Ephrin type-A receptor 6 (EPHA6), Homo sapiens

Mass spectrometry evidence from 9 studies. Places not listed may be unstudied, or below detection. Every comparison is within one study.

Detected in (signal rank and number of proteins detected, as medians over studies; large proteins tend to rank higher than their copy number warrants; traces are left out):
• cerebrospinal fluid; no. 730 of 1200 (1 study)
• sperm; no. 4000 of 6800 (2 studies, 3100 to 5000)
• heart left ventricle; no. 3800 of 5500 (1 study)

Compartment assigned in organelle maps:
• plasma membrane; iNeurons

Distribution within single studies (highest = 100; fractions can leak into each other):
• biliary tract cancer cell lines 100, thyroid cancer cells 84, central nervous system cancer cell lines 74, soft tissue cancer cell lines 71, down to haematopoietic and lymphoid cancer cell lines 9

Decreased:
• human induced pluripotent stem cells 201B7 vs human dermal fibroblasts HDF1388 in culture; iPSC 201B7 vs parental dermal fibroblasts: quantified only in Fibroblasts (n=3)
• human LNCaP cells; compound T (48 h) vs DMSO: 1.7× (n=3)

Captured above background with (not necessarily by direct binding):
• culture medium of human 293T cells; biotinylated glycoproteins vs non-biotinylated background, TECPR2 mutant cells: quantified only in MUT secretome (n=4)